THRAP3, Thyroid hormone receptor associated protein 3 in Sus scrofa

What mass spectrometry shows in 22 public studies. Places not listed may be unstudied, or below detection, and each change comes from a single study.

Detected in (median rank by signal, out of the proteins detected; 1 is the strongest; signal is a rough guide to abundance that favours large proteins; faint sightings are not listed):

* endometrium [#130 of 5100 (1 study)]
* anterior pituitary cells [#670 of 6400 (1 study)]
* pancreatic ductal organoids [#760 of 8300 (1 study)]
* airway leukocytes [#440 of 2400 (1 study)]
* peripheral blood mononuclear cells [#500 of 2800 (1 study)]
* granulosa cells [#620 of 3100 (1 study)]
* pancreas [#940 of 6500 (2 studies, 910 to 970)]
* kidney [#800 of 3300 (1 study)]
* ileum [#800 of 3300 (1 study)]
* lung [#980 of 4600 (1 study)]
* IPEC-J2 cells (Sus scrofa with Salmonella enterica) [#760 of 2100 (1 study)]
* liver [#1300 of 5600 (1 study)]
* lung [#1100 of 4200 (2 studies, 720 to 1600)]
* IPEC-J2 cells [#830 of 2000 (1 study)]
* lung lower lobe [#1100 of 3200 (1 study)]
* lung upper lobe [#1100 of 2900 (1 study)]
* glomerulus [#760 of 1400 (1 study)]
* cecum [#1300 of 3500 (1 study)]
* right atrium [#1700 of 5200 (1 study)]
* left atrium [#1800 of 5200 (1 study)]
* jejunum [#1500 of 3500 (1 study)]
* right ventricle [#1800 of 5000 (1 study)]
* duodenum [#1600 of 3500 (1 study)]
* left ventricle [#2100 of 5000 (1 study)]
* distal colon [#1700 of 3200 (1 study)]
* proximal colon [#1900 of 3500 (1 study)]
* cerebral cortex [#2200 of 4600 (1 study)]
* pituitary gland [#2700 of 6400 (1 study)]
* stomach pylorus [#1900 of 3000 (1 study)]
* longissimus dorsi muscle [#2500 of 5100 (1 study)]
* skeletal muscle [#2000 of 3000 (1 study)]
* heart left ventricle [#2200 of 3500 (1 study)]
* caudate nucleus [#3200 of 5100 (1 study)]